# HexCer 18:2;O2/24:0

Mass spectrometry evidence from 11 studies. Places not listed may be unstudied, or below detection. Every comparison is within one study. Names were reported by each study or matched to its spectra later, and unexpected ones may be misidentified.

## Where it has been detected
• blood plasma (Homo sapiens) [3 studies]
• feces (Homo sapiens) [1 study]
• RCC4 cells (Homo sapiens) [1 study]
• HT-1080 cells (Homo sapiens) [1 study]
• kidney (Mus musculus) [1 study]
• blood plasma (Mus musculus) [1 study]
• mPDAC1 cells (Mus musculus) [1 study]
• pancreatic cancer cells (Mus musculus) [1 study]

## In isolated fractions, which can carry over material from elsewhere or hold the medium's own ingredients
• kidney cortex, mitochondria (Rattus norvegicus) [1 study]

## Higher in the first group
• lipid-depleted vs lipid-replete serum, in RPMI [KrasG12D; Trp53-null mouse pancreatic ductal adenocarcinoma cells (mPDAC1) cultured in RPMI-1640]: 1.6× (n=3)
• dnPI3K transgene (homozygous) vs non-transgenic, females [ventricles of approximately 20-week-old female FVB/N mice]: 2× (n=11)

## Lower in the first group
• streptozotocin-induced diabetes (16 weeks) vs non-diabetic vehicle [blood plasma of adult male FVB/NJ mice]: 2.1× (n=6)
• colorectal cancer vs healthy controls [human feces]: 2.8× (n=30)
• tung oil-BSA vs fatty acid-free BSA, cells in TIFM [mouse mPDAC1 pancreatic cancer cells cultured in TIFM (tumor interstitial fluid medium)]: 1.8× (n=3)